SRSF5 – Serine/arginine-rich splicing factor 5, Homo sapiens (entries 1 to 230 of 921)

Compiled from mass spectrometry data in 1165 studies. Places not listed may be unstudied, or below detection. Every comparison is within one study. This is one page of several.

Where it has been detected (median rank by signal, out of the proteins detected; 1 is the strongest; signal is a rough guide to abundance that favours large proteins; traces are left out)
MAST109 cells [rank 84 of 8700 (1 study)]
Mast97 cells [rank 100 of 8700 (1 study)]
KCNR cells [rank 130 of 8700 (1 study)]
HEL cells [rank 180 of 5500 (1 study)]
skeletal muscle organoids [rank 73 of 920 (1 study)]
OV231 cells [rank 270 of 7200 (1 study)]
Merkel cell carcinoma xenograft tumor (Homo sapiens with Mus musculus) [rank 340 of 11000 (1 study)]
neurons [rank 300 of 5800 (1 study)]
telencephalic organoids [rank 310 of 5900 (1 study)]
PEO1 cells [rank 330 of 6300 (1 study)]
double-positive cells [rank 370 of 5800 (1 study)]
EBC-1 cells [rank 350 of 5000 (2 studies, 200 to 490)]
oral squamous cell carcinoma [rank 340 of 4600 (1 study)]
OV81.2 cells [rank 440 of 7200 (1 study)]
H1975 cells [rank 280 of 3000 (1 study)]
Flp-In T-REx 293 cells [rank 550 of 8300 (1 study)]
TIG-3 cells [rank 490 of 6700 (1 study)]
A375R cells [rank 480 of 5600 (1 study)]
iPSC-derived midbrain progenitor cells [rank 540 of 6700 (1 study)]
HMy2.C1R cells [rank 590 of 7700 (1 study)]
stem cell-derived cerebral organoids [rank 520 of 5600 (1 study)]
placenta [rank 370 of 2500 (1 study)]
BT40 cells [rank 510 of 4600 (1 study)]
HK-2 cells [rank 530 of 4600 (2 studies, 380 to 680)]
trophectoderm-like cells [rank 750 of 8600 (1 study)]
HMEC-1 cells [rank 480 of 3300 (1 study)]
hESC-derived organoids [rank 710 of 7200 (1 study)]
neural progenitor cells [rank 650 of 5700 (5 studies, 410 to 1100)]
gingival epithelial cells [rank 290 of 1100 (1 study)]
skin tumor [rank 720 of 6500 (1 study)]
H9 embryonic stem cells [rank 630 of 4600 (1 study)]
KM12C cells [rank 770 of 6800 (1 study)]
OCI cells [rank 500 of 2900 (1 study)]
colon cancer cells [rank 740 of 6100 (1 study)]
Flp-In 293 cells [rank 840 of 7700 (1 study)]
neural stem cells [rank 880 of 8400 (2 studies, 410 to 1300)]
H1944 cells [rank 500 of 2700 (1 study)]
hematopoietic stem cells [rank 570 of 3500 (1 study)]
AML blasts [rank 740 of 5800 (2 studies, 540 to 940)]
HEK293T cells (Homo sapiens with Human immunodeficiency virus 2) [rank 280 of 820 (1 study)]
cardiac fibroblasts [rank 610 of 3900 (1 study)]
Hep3B2.1-7 cells [rank 800 of 6600 (1 study)]
NT2-D1 cells [rank 690 of 4800 (1 study)]
Huh7 xenograft tumor (Homo sapiens with Mus musculus) [rank 660 of 4400 (1 study)]
JSQ-3 cells [rank 570 of 3300 (1 study)]
KM12SM cells [rank 850 of 6700 (1 study)]
AMO-1 cells [rank 650 of 3900 (2 studies, 550 to 750)]
SQ20B cells [rank 600 of 3200 (1 study)]
MOLT-4 cells [rank 810 of 5600 (2 studies, 550 to 1100)]
HCT-15 cells [rank 840 of 5900 (2 studies, 790 to 880)]
BeWo b30 cells [rank 700 of 4000 (1 study)]
induced hepatocytes [rank 840 of 5900 (1 study)]
H460 cells [rank 760 of 4800 (2 studies, 270 to 1200)]
gingival crevicular fluid (Homo sapiens with microbial community) [rank 550 of 2500 (1 study)]
EA.hy926 cells [rank 990 of 7900 (2 studies, 870 to 1100)]
differentiated neural progenitor cells [rank 870 of 5900 (1 study)]
VL-17A cells [rank 890 of 6100 (1 study)]
KM12 cells [rank 940 of 6700 (1 study)]
neural retina [rank 330 of 810 (1 study)]
MFM223 and MDA-MB-231 cells [rank 970 of 6900 (1 study)]
HEK293T cells (Homo sapiens with Human immunodeficiency virus 1) [rank 330 of 800 (1 study)]
293T cells (Homo sapiens with Severe acute respiratory syndrome coronavirus 2) [rank 1000 of 7600 (1 study)]
cultured cancer cells [rank 1100 of 8300 (1 study)]
mobilized peripheral blood CD34+ cells [rank 1100 of 8300 (1 study)]
CD34+ bone marrow cells [rank 760 of 4100 (1 study)]
N/TERT-1 keratinocytes [rank 1000 of 6900 (1 study)]
MCF7 and T47D cells [rank 1000 of 7400 (1 study)]
OPM-2 cells [rank 1100 of 8100 (1 study)]
ERα-CALUX cells [rank 830 of 4700 (1 study)]
OMM2.3 cells [rank 700 of 3300 (1 study)]
SW620 cells [rank 990 of 6500 (5 studies, 890 to 1200)]
diffuse intrinsic pontine glioma cells [rank 630 of 2600 (1 study)]
LP-1 cells [rank 1100 of 8100 (1 study)]
lentoid bodies [rank 1200 of 8700 (1 study)]
MD55A3 cells [rank 1100 of 7700 (1 study)]
WaGa cells (Homo sapiens with Merkel cell polyomavirus) [rank 820 of 4200 (1 study)]
pheochromocytoma cells [rank 770 of 3600 (1 study)]
blastocyst [rank 980 of 5800 (1 study)]
iPSC-derived cardiomyocyte differentiation culture [rank 860 of 4400 (1 study)]
U-87 MG cells [rank 1200 of 7900 (2 studies, 250 to 2100)]
SEM cells [rank 1200 of 8100 (1 study)]
stem cell-derived islets [rank 900 of 4700 (1 study)]
THP-1 cells [rank 910 of 4600 (18 studies, middle half 690 to 1400)]
thymus [rank 740 of 3100 (1 study)]
OVCAR-3 cells [rank 1200 of 7300 (3 studies, 380 to 2000)]
breast cell lines [rank 660 of 2300 (1 study)]
RPMI-8226 cells [rank 940 of 4900 (3 studies, 160 to 1200)]
A549 cells (Homo sapiens with Influenza B virus) [rank 990 of 5300 (1 study)]
Huh7 cells (Homo sapiens with SARS coronavirus) [rank 1100 of 6500 (1 study)]
gastric cancer cell lines [rank 1200 of 7500 (1 study)]
22Rv1 cells [rank 990 of 5100 (8 studies, middle half 840 to 1200)]
Huh7 cells [rank 1200 of 7200 (11 studies, middle half 1000 to 1400)]
QBI-293 cells [rank 1200 of 7000 (1 study)]
LOUCY cells [rank 840 of 3600 (1 study)]
HEK293A cells [rank 920 of 4400 (1 study)]
bile duct [rank 740 of 2800 (2 studies, 480 to 990)]
HMC3 cells [rank 1300 of 8100 (2 studies, 600 to 1900)]
DAOY cells [rank 1100 of 5900 (2 studies, 670 to 1500)]
EGI-1 cells [rank 1100 of 5800 (1 study)]
CD4+CCR6+ T cells [rank 1000 of 5000 (1 study)]
EOL-1 cells [rank 1100 of 5900 (1 study)]
microglia [rank 1200 of 7200 (1 study)]
1411H cells [rank 660 of 2100 (1 study)]
SH-SY5Y cells [rank 1200 of 7100 (15 studies, middle half 790 to 1900)]
PNT1A cells [rank 1000 of 5300 (1 study)]
WM239A cells [rank 1200 of 7200 (1 study)]
MDA-MB-436 cells [rank 590 of 1600 (1 study)]
DLD-1 cells [rank 900 of 3800 (9 studies, middle half 850 to 1200)]
OCI-AML3 cells [rank 960 of 4300 (3 studies, 930 to 1500)]
SW480 and SW620 cells [rank 890 of 3700 (1 study)]
T cells [rank 930 of 4000 (5 studies, 240 to 1300)]
MIA PaCa-2 cells [rank 1100 of 5100 (13 studies, middle half 840 to 1400)]
chorionic villus [rank 380 of 680 (1 study)]
HAP1 cells [rank 1200 of 7000 (12 studies, middle half 960 to 1600)]
trophectoderm stem cells [rank 810 of 3000 (1 study)]
H441 cells [rank 1300 of 7600 (3 studies, 860 to 1500)]
MV4-11 cells [rank 1200 of 6300 (6 studies, 610 to 1500)]
MOLM-13 cells [rank 1100 of 5800 (3 studies, 950 to 1600)]
Expi293F cells [rank 870 of 3400 (1 study)]
leukemic stem/progenitor cells [rank 1300 of 7800 (1 study)]
mammary xenograft tumor (Homo sapiens with Mus musculus) [rank 1300 of 8100 (1 study)]
HPB-ALL cells [rank 850 of 3200 (1 study)]
A673 cells [rank 1200 of 5900 (2 studies, 770 to 1500)]
KG-1a cells [rank 1200 of 6000 (1 study)]
MM6 cells [rank 1200 of 5900 (1 study)]
SCC61 cells [rank 870 of 3300 (1 study)]
THP-1 cells (Homo sapiens with Mycobacterium marinum) [rank 840 of 3100 (1 study)]
U1 cells (Homo sapiens with Human immunodeficiency virus 1) [rank 1200 of 6400 (1 study)]
lymphoma cell lines [rank 1400 of 9100 (1 study)]
T24 cells [rank 1200 of 6100 (2 studies, 350 to 2000)]
HEK293T cells [rank 1100 of 5300 (46 studies, middle half 820 to 1700)]
CD8+ T cell clones [rank 810 of 2800 (1 study)]
HT-1080 cells [rank 1100 of 5000 (5 studies, 460 to 2100)]
P12-ICHIKAWA cells [rank 880 of 3300 (1 study)]
cerebral organoids [rank 1200 of 5700 (8 studies, middle half 800 to 1300)]
imBMEP-A cells [rank 910 of 3500 (1 study)]
T-REx-293 cells [rank 1300 of 7100 (2 studies, 980 to 1600)]
medulloblastoma tumor [rank 1400 of 8300 (1 study)]
kidney organoids [rank 950 of 3800 (2 studies, 640 to 1300)]
HEK293 cells [rank 1200 of 5900 (49 studies, middle half 940 to 1400)]
Panc 10.05 cells [rank 1100 of 5500 (1 study)]
AML cells [rank 1200 of 6000 (3 studies, 490 to 2400)]
SNU-C5 cells [rank 1400 of 8000 (1 study)]
KARPAS-45 cells [rank 900 of 3400 (1 study)]
choroid plexus organoids [rank 1200 of 6300 (1 study)]
induced pluripotent stem cells [rank 1300 of 7000 (20 studies, middle half 940 to 1600)]
medulloblastoma [rank 1400 of 7700 (2 studies)]
SK-N-BE(2)-C cells [rank 1100 of 4700 (1 study)]
BT12 cells [rank 760 of 2400 (1 study)]
melanoma tumor [rank 820 of 2700 (1 study)]
SW1463 cells [rank 1500 of 8600 (1 study)]
SUP-T1 cells [rank 820 of 2700 (2 studies, 690 to 940)]
UT-7 cells [rank 1200 of 5900 (1 study)]
iPSC-derived retinal pigment epithelium [rank 1400 of 7600 (1 study)]
MUTZ-3 cells [rank 1000 of 4200 (1 study)]
RS4;11 cells [rank 1200 of 5800 (1 study)]
SNU-C5 cells (Homo sapiens with Escherichia coli) [rank 1500 of 9100 (1 study)]
HaCaT cells (Homo sapiens with Human alphaherpesvirus 1) [rank 1200 of 5800 (1 study)]
ALL-SIL cells [rank 910 of 3300 (1 study)]
Ramos cells [rank 1100 of 4500 (5 studies, 920 to 1200)]
OE33 cells [rank 1200 of 5500 (1 study)]
TEX cells [rank 1300 of 6800 (1 study)]
CCRF-CEM cells [rank 970 of 3600 (1 study)]
LN-18 cells [rank 760 of 2300 (1 study)]
SU-DIPGXIII cells [rank 820 of 2600 (1 study)]
iPSC-derived astrocytes (Homo sapiens with JC polyomavirus) [rank 1400 of 7600 (1 study)]
tumor pericytes [rank 1200 of 5600 (1 study)]
iPSC-derived cardiac cells [rank 1300 of 6800 (1 study)]
myotubes [rank 1100 of 4800 (1 study)]
PEER cells [rank 950 of 3400 (1 study)]
T-ALL cells [rank 1100 of 4800 (2 studies, 930 to 1300)]
Mono-Mac-6 cells [rank 1300 of 6000 (1 study)]
COR-L24 cells [rank 1500 of 8500 (1 study)]
spleen [rank 940 of 3200 (1 study)]
brainstem organoids [rank 900 of 3000 (1 study)]
CD4+ T cells [rank 1200 of 5200 (4 studies, 760 to 1500)]
NT2 cells [rank 1300 of 6100 (2 studies, 440 to 2100)]
memory T cells [rank 1200 of 5500 (1 study)]
trigeminal ganglion [rank 790 of 2300 (1 study)]
iPSC-derived endothelial cells [rank 1400 of 6700 (1 study)]
MEG-01 cells [rank 1400 of 7300 (2 studies, 1100 to 1700)]
PC-3 and PC-3M cells [rank 850 of 2600 (1 study)]
SIG-M5 cells [rank 1300 of 5800 (1 study)]
A549-ACE2 cells (Homo sapiens with Severe acute respiratory syndrome-related coronavirus) [rank 1300 of 5700 (1 study)]
92-1 cells [rank 910 of 2900 (1 study)]
SD-1 cells [rank 1300 of 5700 (1 study)]
293T cells [rank 1200 of 5400 (2 studies, 1100 to 1400)]
Ewing sarcoma xenograft tumors (Homo sapiens with Mus musculus) [rank 1300 of 5600 (1 study)]
HSB-2 cells [rank 970 of 3300 (1 study)]
C-33 A cells [rank 620 of 1400 (1 study)]
MOLT-16 cells [rank 980 of 3400 (1 study)]
intermediate monocytes [rank 1100 of 4100 (1 study)]
mammary epithelial and breast cancer cell lines [rank 1100 of 4300 (1 study)]
A549-ACE2 cells (Homo sapiens with Severe acute respiratory syndrome coronavirus 2) [rank 1300 of 5700 (3 studies, 710 to 1500)]
pluripotent stem cells [rank 1300 of 5600 (1 study)]
1321N1 cells [rank 1800 of 11000 (1 study)]
embryonic stem cells [rank 1400 of 7100 (6 studies, 730 to 2700)]
OCI-AML2 cells [rank 1200 of 5200 (2 studies, 1000 to 1500)]
neural stem cell spheroids [rank 890 of 2600 (1 study)]
A375 cells [rank 1300 of 5900 (12 studies, middle half 1100 to 1600)]
OCI-AML5 cells [rank 1300 of 5900 (1 study)]
PSN1 cells [rank 1600 of 8900 (1 study)]
cardiac organoids [rank 1300 of 5200 (2 studies, 510 to 2000)]
thyroid gland [rank 1100 of 4100 (2 studies, 180 to 2100)]
prostate cancer cells [rank 1500 of 7100 (3 studies, 660 to 1600)]
A549-ACE2 cells [rank 1300 of 5700 (3 studies, 700 to 1500)]
epidermis [rank 900 of 2600 (1 study)]
pelvis bone marrow [rank 1300 of 5500 (1 study)]
RKO cells [rank 1300 of 5200 (9 studies, middle half 970 to 1600)]
low-grade serous ovarian carcinoma cell lines [rank 1300 of 5500 (1 study)]
RD cells (Homo sapiens with Enterovirus A71) [rank 900 of 2600 (1 study)]
OVCAR-8 cells [rank 1400 of 6000 (3 studies, 290 to 1500)]
breast tumor [rank 1200 of 4600 (5 studies, 900 to 1800)]
SiHa cells (Homo sapiens with Human papillomavirus type 16) [rank 1100 of 3900 (1 study)]
CD8+ CAR-T cells [rank 1400 of 6400 (1 study)]
PC-3 cells [rank 1400 of 6000 (8 studies, middle half 1100 to 1500)]
germinal vesicle oocytes [rank 1400 of 6000 (1 study)]
Jurkat cells [rank 1400 of 6200 (17 studies, middle half 1000 to 1700)]
ML-2 cells [rank 1400 of 5800 (1 study)]
SW48 cells [rank 1000 of 3400 (1 study)]
NCI-H1975 cells [rank 1300 of 5500 (2 studies, 1100 to 1600)]
Huh7 cells (Homo sapiens with MERS coronavirus) [rank 1500 of 6900 (1 study)]
NCI-H23 cells [rank 1300 of 5400 (2 studies, 910 to 1700)]
SNU-423 cells [rank 1500 of 6600 (1 study)]
peripheral blood AML blasts [rank 1300 of 5500 (1 study)]
patient-derived glioblastoma cells [rank 1200 of 4100 (1 study)]
pancreatic neuroendocrine neoplasm [rank 1500 of 7000 (1 study)]
MEL202 R625G-DEG cells [rank 1600 of 7900 (1 study)]
neuroblastoma cells [rank 870 of 2300 (2 studies, 460 to 1300)]
Hs 578T cells [rank 1400 of 5600 (2 studies, 1000 to 1700)]